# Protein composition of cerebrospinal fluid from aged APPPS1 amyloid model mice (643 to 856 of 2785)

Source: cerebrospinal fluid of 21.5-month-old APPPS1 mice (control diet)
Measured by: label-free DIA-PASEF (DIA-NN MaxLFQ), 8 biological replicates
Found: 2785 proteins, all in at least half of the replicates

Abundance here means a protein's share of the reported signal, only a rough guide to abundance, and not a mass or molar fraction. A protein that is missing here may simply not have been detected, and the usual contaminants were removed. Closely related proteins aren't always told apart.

Prap1 Proline-rich acidic protein 1 [0.017%]
Rps5 Small ribosomal subunit protein uS7 [0.017%]
Calb2 Calretinin [0.017%]
Tppp3 Tubulin polymerization-promoting protein family member 3 [0.017%]
Rhoa Transforming protein RhoA [0.017%]
Npepps Puromycin-sensitive aminopeptidase [0.017%]
Gns N-acetylglucosamine-6-sulfatase [0.017%]
Tln1 Talin-1 [0.017%]
Mdh2 Malate dehydrogenase, mitochondrial [0.017%]
Rps9 Small ribosomal subunit protein uS4 [0.017%]
Lta4h Leukotriene A-4 hydrolase [0.017%]
Rpl27 Large ribosomal subunit protein eL27 [0.017%]
Rpl22 Large ribosomal subunit protein eL22 [0.017%]
Aldh2 Aldehyde dehydrogenase, mitochondrial [0.017%]
Myl12b/Myl9 Myosin regulatory light chain 12B [0.017%]
Gstm5 Glutathione S-transferase Mu 5 [0.016%]
Saa4 Serum amyloid A-4 protein [0.016%]
Rack1 Small ribosomal subunit protein RACK1 [0.016%]
Hnrnpk Heterogeneous nuclear ribonucleoprotein K [0.016%]
Crabp2 Cellular retinoic acid-binding protein 2 [0.016%]
Cntnap4 Contactin-associated protein-like 4 [0.016%]
Icam1 Intercellular adhesion molecule 1 [0.016%]
Cmpk1 UMP-CMP kinase [0.016%]
Gaa Lysosomal alpha-glucosidase [0.016%]
Cfp Properdin [0.016%]
Cfhr2 Complement factor H-related 2 [0.016%]
Snx2 Sorting nexin-2 [0.016%]
Rtn4rl1 Reticulon-4 receptor-like 1 [0.016%]
Tafa5 Chemokine-like protein TAFA-5 [0.016%]
Pafah1b3 Platelet-activating factor acetylhydrolase IB subunit alpha1 [0.016%]
Pi16 Peptidase inhibitor 16 [0.016%]
Blmh Bleomycin hydrolase [0.016%]
Ret Proto-oncogene tyrosine-protein kinase receptor Ret [0.016%]
Prkcsh Glucosidase 2 subunit beta [0.016%]
Atic Bifunctional purine biosynthesis protein ATIC [0.016%]
Oaf Out at first protein homolog [0.015%]
Spr Sepiapterin reductase [0.015%]
Rnpep Aminopeptidase B [0.015%]
Rpl13 Large ribosomal subunit protein eL13 [0.015%]
Tpm3-rs7 Tropomyosin 3, related sequence 7 [0.015%]
Apon Apolipoprotein N [0.015%]
Dnpep Aspartyl aminopeptidase [0.015%]
Hspa4 Heat shock 70 kDa protein 4 [0.015%]
Sgce Epsilon-sarcoglycan [0.015%]
Vstm2b V-set and transmembrane domain-containing protein 2B [0.015%]
Aco2 Aconitate hydratase, mitochondrial [0.015%]
Actn4 Alpha-actinin-4 [0.015%]
Shisa7 Protein shisa-7 [0.015%]
Ptprd Receptor-type tyrosine-protein phosphatase delta [0.015%]
Rab11b Ras-related protein Rab-11B [0.015%]
Usp5 Ubiquitin carboxyl-terminal hydrolase 5 [0.015%]
Susd5 Sushi domain-containing 5 [0.015%]
Apeh Acylamino-acid-releasing enzyme [0.015%]
Blvrb Flavin reductase (NADPH) [0.015%]
Actr1a/Actr1b Alpha-centractin [0.015%]
Cd99l2 CD99 antigen-like protein 2 [0.015%]
Q91V76 Ester hydrolase C11orf54 homolog [0.015%]
Tagln2 Transgelin-2 [0.015%]
Psme1 Proteasome activator complex subunit 1 [0.015%]
Rpl7 Large ribosomal subunit protein uL30 [0.015%]
Tnfrsf1a Tumor necrosis factor receptor superfamily member 1A [0.015%]
Hspa1l Heat shock 70 kDa protein 1-like [0.015%]
Rpsa Small ribosomal subunit protein uS2 [0.015%]
Prcp Lysosomal Pro-X carboxypeptidase [0.015%]
Aldh9a1 4-trimethylaminobutyraldehyde dehydrogenase [0.015%]
Fasn Fatty acid synthase [0.015%]
Thbs4 Thrombospondin-4 [0.015%]
Eef1d Elongation factor 1-delta [0.015%]
Ppp2r1a Serine/threonine-protein phosphatase 2A 65 kDa regulatory subunit A alpha isoform [0.015%]
Cmpk2 UMP-CMP kinase 2, mitochondrial [0.015%]
Rps3a Small ribosomal subunit protein eS1 [0.015%]
Hspe1 10 kDa heat shock protein, mitochondrial [0.014%]
Asl Argininosuccinate lyase [0.014%]
Lingo1 Leucine-rich repeat and immunoglobulin-like domain-containing nogo receptor-interacting protein 1 [0.014%]
Glrx3 Glutaredoxin-3 [0.014%]
Sez6 Seizure protein 6 [0.014%]
Psmb4 Proteasome subunit beta type-4 [0.014%]
Cnbp CCHC-type zinc finger nucleic acid binding protein [0.014%]
Gfap Glial fibrillary acidic protein [0.014%]
Capns1 Calpain small subunit 1 [0.014%]
Cntn4 Contactin-4 [0.014%]
Mydgf Myeloid-derived growth factor [0.014%]
Galk1 Galactokinase [0.014%]
Cstb Cystatin-B [0.014%]
Mgat2 Alpha-1,6-mannosyl-glycoprotein 2-beta-N-acetylglucosaminyltransferase [0.014%]
Ighv6-6 Immunoglobulin heavy variable 6-6 [0.014%]
F10 Coagulation factor X [0.014%]
Hnrnpa3 Heterogeneous nuclear ribonucleoprotein A3 [0.014%]
Qpct Glutaminyl-peptide cyclotransferase [0.014%]
Acat2 Acetyl-CoA acetyltransferase, cytosolic [0.014%]
Lasp1 LIM and SH3 domain protein 1 [0.014%]
Cd5l CD5 antigen-like [0.014%]
Rad23b UV excision repair protein RAD23 homolog B [0.014%]
Cdh5 Cadherin-5 [0.014%]
Nme1 Nucleoside diphosphate kinase A [0.014%]
Aldh1l1 Cytosolic 10-formyltetrahydrofolate dehydrogenase [0.014%]
Sri Sorcin [0.014%]
Uap1l1 UDP-N-acetylhexosamine pyrophosphorylase-like protein 1 [0.014%]
Obp1a Odorant-binding protein 1a [0.014%]
Cd200 OX-2 membrane glycoprotein [0.014%]
Fus RNA-binding protein FUS [0.014%]
Itm2b Integral membrane protein 2B [0.014%]
Rgma Repulsive guidance molecule A [0.014%]
Adh5 Alcohol dehydrogenase class-3 [0.013%]
Atp6ap2 Renin receptor [0.013%]
Cd109 CD109 antigen [0.013%]
Pomgnt1 Protein O-linked-mannose beta-1,2-N-acetylglucosaminyltransferase 1 [0.013%]
Pcdh1 Protocadherin 1 [0.013%]
S100a6 Protein S100-A6 [0.013%]
Rps14 Small ribosomal subunit protein uS11 [0.013%]
Rpl7a Large ribosomal subunit protein eL8 [0.013%]
Adamts1 A disintegrin and metalloproteinase with thrombospondin motifs 1 [0.013%]
Nlgn4l Neuroligin 4-like [0.013%]
H1-3 Histone H1.3 [0.013%]
Prep Prolyl endopeptidase [0.013%]
Otub1 Ubiquitin thioesterase OTUB1 [0.013%]
Fscn1 Fascin [0.013%]
Pgls 6-phosphogluconolactonase [0.013%]
Ltbp3 Latent-transforming growth factor beta-binding protein 3 [0.013%]
Vps35 Vacuolar protein sorting-associated protein 35 [0.013%]
Gsto1 Glutathione S-transferase omega-1 [0.013%]
Sdf4 45 kDa calcium-binding protein [0.013%]
Capg Macrophage-capping protein [0.013%]
Slc3a2 Amino acid transporter heavy chain SLC3A2 [0.013%]
Prkar1a cAMP-dependent protein kinase type I-alpha regulatory subunit [0.013%]
Psmb1 Proteasome subunit beta type-1 [0.013%]
Hspa1b/Hspa1a Heat shock 70 kDa protein 1B [0.013%]
Fabp5 Fatty acid-binding protein 5 [0.013%]
Serpine2 Glia-derived nexin [0.013%]
Mapt Microtubule-associated protein tau [0.013%]
Ppt1 Palmitoyl-protein thioesterase 1 [0.013%]
Gstt3 Glutathione S-transferase theta-3 [0.013%]
Vwc2 Brorin [0.013%]
Arpc2 Actin-related protein 2/3 complex subunit 2 [0.013%]
Rpl35 Large ribosomal subunit protein uL29 [0.013%]
Ighv5-12 Immunoglobulin heavy variable 5-12 [0.013%]
Xdh Xanthine dehydrogenase/oxidase [0.013%]
Sort1 Sortilin [0.013%]
Man1a2 Mannosyl-oligosaccharide 1,2-alpha-mannosidase IB [0.013%]
Ap2s1 AP-2 complex subunit sigma [0.013%]
Pcmt1 Protein-L-isoaspartate(D-aspartate) O-methyltransferase [0.013%]
Aprt Adenine phosphoribosyltransferase [0.013%]
Pafah1b2 Platelet-activating factor acetylhydrolase IB subunit alpha2 [0.013%]
Actr2 Actin-related protein 2 [0.012%]
Map2k1 Dual specificity mitogen-activated protein kinase kinase 1 [0.012%]
Sema6a Semaphorin-6A [0.012%]
H1-4 Histone H1.4 [0.012%]
Txnrd1 Thioredoxin reductase 1, cytoplasmic [0.012%]
Cpn1 Carboxypeptidase N catalytic chain [0.012%]
Iglon5 IgLON family member 5 [0.012%]
Septin2 Septin-2 [0.012%]
Glod4 Glyoxalase domain-containing protein 4 [0.012%]
Cadm2 Cell adhesion molecule 2 [0.012%]
Atp5f1a ATP synthase F(1) complex subunit alpha, mitochondrial [0.012%]
Dld Dihydrolipoyl dehydrogenase, mitochondrial [0.012%]
Dpysl3 Dihydropyrimidinase-related protein 3 [0.012%]
Rps8 Small ribosomal subunit protein eS8 [0.012%]
Rps2 Small ribosomal subunit protein uS5 [0.012%]
Ifit1 Antiviral innate immune response effector IFIT1 [0.012%]
Cd84 SLAM family member 5 [0.012%]
Gbp2 Guanylate-binding protein 2 [0.012%]
Rps15a Small ribosomal subunit protein uS8 [0.012%]
Gmfb Glia maturation factor beta [0.012%]
Manba Beta-mannosidase [0.012%]
Tpm2 Tropomyosin beta chain [0.012%]
Celsr2 Cadherin EGF LAG seven-pass G-type receptor 2 [0.012%]
Cd83 CD83 antigen [0.012%]
Dars1 Aspartate--tRNA ligase, cytoplasmic [0.012%]
Pa2g4 Proliferation-associated protein 2G4 [0.012%]
Nicol1 NELL2-interacting cell ontogeny regulator 1 [0.012%]
Rock2 Rho-associated protein kinase 2 [0.012%]
Ap2b1 AP-2 complex subunit beta [0.012%]
Prelp Prolargin [0.012%]
Rpl13a Large ribosomal subunit protein uL13 [0.012%]
Rdx Radixin [0.012%]
Nt5c 5'(3')-deoxyribonucleotidase, cytosolic type [0.012%]
Acy3 N-acyl-aromatic-L-amino acid amidohydrolase (carboxylate-forming) [0.012%]
Igkv6-32 Immunoglobulin kappa variable 6-32 [0.012%]
Ifi30 Gamma-interferon-inducible lysosomal thiol reductase [0.012%]
Galns N-acetylgalactosamine-6-sulfatase [0.012%]
Clta Clathrin light chain A [0.012%]
Dync1i2 Cytoplasmic dynein 1 intermediate chain 2 [0.012%]
Actr3 Actin-related protein 3 [0.012%]
Csad Cysteine sulfinic acid decarboxylase [0.012%]
Iglv3 Immunoglobulin lambda variable 3 [0.012%]
Cct8 T-complex protein 1 subunit theta [0.012%]
Tfrc Transferrin receptor protein 1 [0.012%]
Pgrmc1 Membrane-associated progesterone receptor component 1 [0.012%]
Ddah2 Putative hydrolase DDAH2 [0.012%]
Uchl1 Ubiquitin carboxyl-terminal hydrolase isozyme L1 [0.012%]
Asah1 Acid ceramidase [0.011%]
Epb41l2 Band 4.1-like protein 2 [0.011%]
Rpl15 Large ribosomal subunit protein eL15 [0.011%]
Ap1b1/Ap2b1 AP-1 complex subunit beta-1 [0.011%]
Ptprs Receptor-type tyrosine-protein phosphatase S [0.011%]
Uba1y/Uba1 Ubiquitin-like modifier-activating enzyme 1 Y [0.011%]
Ina Alpha-internexin [0.011%]
Cst6 Cystatin E/M [0.011%]
Rps28 Small ribosomal subunit protein eS28 [0.011%]
Ighv1-74 Immunoglobulin heavy variable V1-74 [0.011%]
Septin11 Septin-11 [0.011%]
Rps11 Small ribosomal subunit protein uS17 [0.011%]
Dynll1/Dynll2 Dynein light chain 1, cytoplasmic [0.011%]
Ppp1ca/Ppp1cb/Ppp1cc Serine/threonine-protein phosphatase PP1-alpha catalytic subunit [0.011%]
Aspa Aspartoacylase [0.011%]
Mmp17 Matrix metalloproteinase-17 [0.011%]
Smoc1 SPARC-related modular calcium-binding protein 1 [0.011%]
Srm Spermidine synthase [0.011%]
Hint1 Adenosine 5'-monophosphoramidase HINT1 [0.011%]
Lcp1 Plastin-2 [0.011%]
Igsf1 Immunoglobulin superfamily member 1 [0.011%]
Rps26 Small ribosomal subunit protein eS26 [0.011%]
Cdh1 Cadherin-1 [0.011%]
Jup Junction plakoglobin [0.011%]